== Caenorhabditis elegans T08A11.2 (SF3b1 domain-containing protein) ==

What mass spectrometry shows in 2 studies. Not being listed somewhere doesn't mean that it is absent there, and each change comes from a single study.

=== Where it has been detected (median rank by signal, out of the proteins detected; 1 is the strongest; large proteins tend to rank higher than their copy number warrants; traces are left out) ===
- L4 larva: #1900 of 6000 (1 study)
- whole body: #2000 of 5800 (2 studies, 1300 to 2600)

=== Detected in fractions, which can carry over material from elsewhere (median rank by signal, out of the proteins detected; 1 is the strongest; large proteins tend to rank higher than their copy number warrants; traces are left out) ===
- L4 larva, mitochondria: #1500 of 5900 (1 study)